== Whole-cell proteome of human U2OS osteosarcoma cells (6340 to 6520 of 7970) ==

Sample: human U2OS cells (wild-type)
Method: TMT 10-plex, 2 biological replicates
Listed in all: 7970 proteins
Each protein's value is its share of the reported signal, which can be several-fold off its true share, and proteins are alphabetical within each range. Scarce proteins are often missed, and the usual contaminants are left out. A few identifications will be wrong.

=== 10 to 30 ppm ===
AEBP1 (Adipocyte enhancer-binding protein 1) [Q8IUX7]; AGGF1 (Angiogenic factor with G patch and FHA domains 1) [Q8N302]; AVL9 (Late secretory pathway protein AVL9 homolog) [Q8NBF6]; BICC1 (Protein bicaudal C homolog 1) [Q9H694]; CAPN15 (Calpain-15) [O75808]; CC2D2A (Coiled-coil and C2 domain-containing protein 2A) [Q9P2K1]; CLK2 (Dual specificity protein kinase CLK2) [P49760]; CRCP (DNA-directed RNA polymerase III subunit RPC9) [O75575]; CRIM1 (Cysteine-rich motor neuron 1 protein) [Q9NZV1]; CTU1 (Cytoplasmic tRNA 2-thiolation protein 1) [Q7Z7A3]; DCAF4 (DDB1- and CUL4-associated factor 4) [Q8WV16]; DEF6 (Differentially expressed in FDCP 6 homolog) [Q9H4E7]; ELFN1 (Protein ELFN1) [P0C7U0]; FAM241B (Protein FAM241B) [Q96D05]; FNTB (Protein farnesyltransferase subunit beta) [P49356]; FOXP1 (Forkhead box protein P1) [Q9H334]; GDPD1 (Lysophospholipase D GDPD1) [Q8N9F7]; GEN1 (Flap endonuclease GEN homolog 1) [Q17RS7]; GORAB (RAB6-interacting golgin) [Q5T7V8]; HAUS7 (HAUS augmin-like complex subunit 7) [Q99871]; HMBOX1 (Homeobox-containing protein 1) [Q6NT76]; INPP1 (Inositol polyphosphate 1-phosphatase) [P49441]; ITGA7 (Integrin alpha-7) [Q13683]; KLF5 (Krueppel-like factor 5) [Q13887].
MAD2L2 (Mitotic spindle assembly checkpoint protein MAD2B) [Q9UI95]; MAOB (Amine oxidase [flavin-containing] B) [P27338]; MND1 (Meiotic nuclear division protein 1 homolog) [Q9BWT6]; MRPS14 (Small ribosomal subunit protein uS14m) [O60783]; MT-ND5 (NADH-ubiquinone oxidoreductase chain 5) [P03915]; MTARC1 (Mitochondrial amidoxime-reducing component 1) [Q5VT66]; N4BP2L2 (NEDD4-binding protein 2-like 2) [Q92802]; NRBP2 (Nuclear receptor-binding protein 2) [Q9NSY0]; NUS1 (Dehydrodolichyl diphosphate synthase complex subunit NUS1) [Q96E22]; OSMR (Oncostatin-M-specific receptor subunit beta) [Q99650]; PAN3 (PAN2-PAN3 deadenylation complex subunit PAN3) [Q58A45]; PEX13 (Peroxisomal membrane protein PEX13) [Q92968]; PKP3 (Plakophilin-3) [Q9Y446]; PUDP (Pseudouridine-5'-phosphatase) [Q08623]; RAB4B (Ras-related protein Rab-4B) [P61018]; RANBP17 (Ran-binding protein 17) [Q9H2T7]; RDH10 (Retinol dehydrogenase 10) [Q8IZV5]; RNF34 (E3 ubiquitin-protein ligase RNF34) [Q969K3]; SEMA4C (Semaphorin-4C) [Q9C0C4]; SLC9A1 (Sodium/hydrogen exchanger 1) [P19634]; SMAD5 (Mothers against decapentaplegic homolog 5) [Q99717]; SMYD3 (Histone-lysine N-methyltransferase SMYD3) [Q9H7B4]; SP3 (Transcription factor Sp3) [Q02447]; TAPT1 (Transmembrane anterior posterior transformation protein 1 homolog) [Q6NXT6].
TMEM185B/TMEM185A (Transmembrane protein 185B) [Q9H7F4]; TPMT (Thiopurine S-methyltransferase) [P51580]; TRIM41 (E3 ubiquitin-protein ligase TRIM41) [Q8WV44]; TRIM65 (E3 ubiquitin-protein ligase TRIM65) [Q6PJ69]; TSTD1 (Thiosulfate:glutathione sulfurtransferase) [Q8NFU3]; UBN2 (Ubinuclein-2) [Q6ZU65]; UNC119 (Protein unc-119 homolog A) [Q13432]; USF1 (Upstream stimulatory factor 1) [P22415]; WDR20 (WD repeat-containing protein 20) [Q8TBZ3]; YIPF1 (Protein YIPF1) [Q9Y548]; ZBTB33 (Transcriptional regulator Kaiso) [Q86T24]; ZGPAT (Zinc finger CCCH-type with G patch domain-containing protein) [Q8N5A5]; ZNF768 (Zinc finger protein 768) [Q9H5H4]; ZNHIT2 (Zinc finger HIT domain-containing protein 2) [Q9UHR6].

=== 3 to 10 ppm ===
ALG10B/ALG10 (Dol-P-Glc:Glc(2)Man(9)GlcNAc(2)-PP-Dol alpha-1,2-glucosyltransferase) [Q5I7T1]; ANKH (Mineralization regulator ANKH) [Q9HCJ1]; ANKRD11 (Ankyrin repeat domain-containing protein 11) [Q6UB99]; AP1AR (AP-1 complex-associated regulatory protein) [Q63HQ0]; APOBEC3F (DNA dC->dU-editing enzyme APOBEC-3F) [Q8IUX4]; ARHGAP26 (Rho GTPase-activating protein 26) [Q9UNA1]; ARK2N (Protein ARK2N) [Q96B23]; ATN1 (Atrophin-1) [P54259]; AZI2 (5-azacytidine-induced protein 2) [Q9H6S1]; BCL2L1 (Bcl-2-like protein 1) [Q07817]; BEND7 (BEN domain-containing protein 7) [Q8N7W2]; C1orf174 (UPF0688 protein C1orf174) [Q8IYL3]; CASP6 (Caspase-6) [P55212]; CCDC85B (Coiled-coil domain-containing protein 85B) [Q15834]; CCND3 (G1/S-specific cyclin-D3) [P30281]; CCSAP (Centriole, cilia and spindle-associated protein) [Q6IQ19]; CDPF1 (Cysteine-rich DPF motif domain-containing protein 1) [Q6NVV7]; COA5 (Cytochrome c oxidase assembly factor 5) [Q86WW8].
COL5A1 (Collagen alpha-1(V) chain) [P20908]; CORO1A (Coronin-1A) [P31146]; CRTC2 (CREB-regulated transcription coactivator 2) [Q53ET0]; CSNK1D (Casein kinase I isoform delta) [P48730]; CYB561 (Transmembrane ascorbate-dependent reductase CYB561) [P49447]; CYBC1 (Cytochrome b-245 chaperone 1) [Q9BQA9]; DDX19B (ATP-dependent RNA helicase DDX19B) [Q9UMR2]; DHRS1 (Dehydrogenase/reductase SDR family member 1) [Q96LJ7]; EID2 (EP300-interacting inhibitor of differentiation 2) [Q8N6I1]; FAM234B (Protein FAM234B) [A2RU67]; FANCB (Fanconi anemia group B protein) [Q8NB91]; FARS2 (Phenylalanine--tRNA ligase, mitochondrial) [O95363]; FBXO21 (F-box only protein 21) [O94952]; FGD4 (FYVE, RhoGEF and PH domain-containing protein 4) [Q96M96]; GALC (Galactocerebrosidase) [P54803]; GALNT6 (Polypeptide N-acetylgalactosaminyltransferase 6) [Q8NCL4]; GBP1 (Guanylate-binding protein 1) [P32455]; GCNT1 (Beta-1,3-galactosyl-O-glycosyl-glycoprotein beta-1,6-N-acetylglucosaminyltransferase) [Q02742].
GNPTAB (N-acetylglucosamine-1-phosphotransferase subunits alpha/beta) [Q3T906]; GRAMD1C (Protein Aster-C) [Q8IYS0]; HAUS8 (HAUS augmin-like complex subunit 8) [Q9BT25]; HPS6 (BLOC-2 complex member HPS6) [Q86YV9]; HS6ST1 (Heparan-sulfate 6-O-sulfotransferase 1) [O60243]; HYCC1 (Hyccin) [Q9BYI3]; HYDIN (Hydrocephalus-inducing protein homolog) [Q4G0P3]; IFI27L2 (Interferon alpha-inducible protein 27-like protein 2) [Q9H2X8]; ITGA1 (Integrin alpha-1) [P56199]; JAM2 (Junctional adhesion molecule B) [P57087]; KIF5C (Kinesin heavy chain isoform 5C) [O60282]; KLHL42 (Kelch-like protein 42) [Q9P2K6]; MAML1 (Mastermind-like protein 1) [Q92585]; MAPK9 (Mitogen-activated protein kinase 9) [P45984]; MBOAT2 (Membrane-bound glycerophospholipid O-acyltransferase 2) [Q6ZWT7]; MCEE (Methylmalonyl-CoA epimerase, mitochondrial) [Q96PE7]; MCUB (Calcium uniporter regulatory subunit MCUb, mitochondrial) [Q9NWR8]; MEA1 (Male-enhanced antigen 1) [Q16626].
MLLT1 (Protein ENL) [Q03111]; MTUS1 (Microtubule-associated tumor suppressor 1) [Q9ULD2]; NAXD (ATP-dependent (S)-NAD(P)H-hydrate dehydratase) [Q8IW45]; NKIRAS1 (NF-kappa-B inhibitor-interacting Ras-like protein 1) [Q9NYS0]; NTM (Neurotrimin) [Q9P121]; OBI1 (ORC ubiquitin ligase 1) [Q5W0B1]; OLFML3 (Olfactomedin-like protein 3) [Q9NRN5]; PAAT (ATPase PAAT) [Q9H8K7]; PARP10 (Protein mono-ADP-ribosyltransferase PARP10) [Q53GL7]; PDCD7 (Programmed cell death protein 7) [Q8N8D1]; PDE6D (Retinal rod rhodopsin-sensitive cGMP 3',5'-cyclic phosphodiesterase subunit delta) [O43924]; PHLDA3 (Pleckstrin homology-like domain family A member 3) [Q9Y5J5]; PLSCR3 (Phospholipid scramblase 3) [Q9NRY6]; PRKACB (cAMP-dependent protein kinase catalytic subunit beta) [P22694]; PRR3 (Proline-rich protein 3) [P79522]; PUS10 (tRNA pseudouridine synthase Pus10) [Q3MIT2]; PWWP2A (PWWP domain-containing protein 2A) [Q96N64]; PWWP3A (PWWP domain-containing DNA repair factor 3A) [Q2TAK8].
RAD17 (Cell cycle checkpoint protein RAD17) [O75943]; RAD54B (DNA repair and recombination protein RAD54B) [Q9Y620]; RALGAPB (Ral GTPase-activating protein subunit beta) [Q86X10]; RAP2A (Ras-related protein Rap-2a) [P10114]; RECK (Reversion-inducing cysteine-rich protein with Kazal motifs) [O95980]; RHBDD1 (Rhomboid-related protein 4) [Q8TEB9]; RNF13 (E3 ubiquitin-protein ligase RNF13) [O43567]; RUFY2 (RUN and FYVE domain-containing protein 2) [Q8WXA3]; RXYLT1 (Ribitol-5-phosphate xylosyltransferase 1) [Q9Y2B1]; SCARA3 (Scavenger receptor class A member 3) [Q6AZY7]; SEMA3C (Semaphorin-3C) [Q99985]; SENP5 (Sentrin-specific protease 5) [Q96HI0]; SERPING1 (Plasma protease C1 inhibitor) [P05155]; SIAH1 (E3 ubiquitin-protein ligase SIAH1) [Q8IUQ4]; SLC39A11 (Zinc transporter ZIP11) [Q8N1S5]; SMPD2 (Sphingomyelin phosphodiesterase 2) [O60906]; SNED1 (Sushi, nidogen and EGF-like domain-containing protein 1) [Q8TER0]; SS18L1 (Calcium-responsive transactivator) [O75177].
SSNA1 (Microtubule nucleation factor SSNA1) [O43805]; STRA6 (Receptor for retinol uptake STRA6) [Q9BX79]; SURF1 (Surfeit locus protein 1) [Q15526]; SYCE1 (Synaptonemal complex central element protein 1) [Q8N0S2]; TBX3 (T-box transcription factor TBX3) [O15119]; TIAM2 (Rho guanine nucleotide exchange factor TIAM2) [Q8IVF5]; TLCD4 (TLC domain-containing protein 4) [Q96MV1]; TMED3 (Transmembrane emp24 domain-containing protein 3) [Q9Y3Q3]; TMEM104 (Transmembrane protein 104) [Q8NE00]; TMEM161A (Transmembrane protein 161A) [Q9NX61]; TMEM39B (Transmembrane protein 39B) [Q9GZU3]; TMEM41A (Transmembrane protein 41A) [Q96HV5]; TMEM68 (DGAT1/2-independent enzyme synthesizing storage lipids) [Q96MH6]; TMSB15B/TMSB15A (Thymosin beta-15B) [P0CG35]; TRAPPC1 (Trafficking protein particle complex subunit 1) [Q9Y5R8]; TRAPPC10 (Trafficking protein particle complex subunit 10) [P48553]; TSEN54 (tRNA-splicing endonuclease subunit Sen54) [Q7Z6J9]; TSR2 (Pre-rRNA-processing protein TSR2 homolog) [Q969E8].
UAP1L1 (UDP-N-acetylhexosamine pyrophosphorylase-like protein 1) [Q3KQV9]; UBXN8 (UBX domain-containing protein 8) [O00124]; ULBP2/RAET1L/RAET1G (UL16-binding protein 2) [Q9BZM5]; UNC119B (Protein unc-119 homolog B) [A6NIH7]; VMA22 (Vacuolar ATPase assembly protein VMA22) [Q96NT0]; WDR13 (WD repeat-containing protein 13) [Q9H1Z4]; XRCC3 (DNA repair protein XRCC3) [O43542]; YAE1 (Protein YAE1 homolog) [Q9NRH1]; YY1AP1 (YY1-associated protein 1) [Q9H869]; ZFTA (Zinc finger translocation-associated protein) [C9JLR9]; ZNF444 (Zinc finger protein 444) [Q8N0Y2].